TNNC1 troponin C type 1 (slow) in Equus caballus

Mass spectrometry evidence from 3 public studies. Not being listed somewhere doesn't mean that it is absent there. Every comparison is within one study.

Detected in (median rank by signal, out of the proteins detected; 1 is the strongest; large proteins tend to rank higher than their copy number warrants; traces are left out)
• left ventricle | rank 180 of 3600 (2 studies, 130 to 230)
• right ventricle | rank 240 of 4600 (1 study)
• left atrium | rank 210 of 3100 (3 studies, 92 to 310)
• right atrium | rank 350 of 3900 (2 studies, 270 to 420)